## Oryza sativa Os01g0899425, Os01g0899425 protein

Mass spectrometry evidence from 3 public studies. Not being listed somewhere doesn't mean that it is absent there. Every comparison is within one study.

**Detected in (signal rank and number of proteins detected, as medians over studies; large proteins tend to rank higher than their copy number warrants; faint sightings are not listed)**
leaf: no. 7 of 6200 (3 studies, 4 to 830)
leaf (Oryza sativa with Schizotetranychus oryzae): no. 5 of 510 (1 study)

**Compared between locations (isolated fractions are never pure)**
seed vs leaf, in Oryza sativa: 12-fold lower (n=3)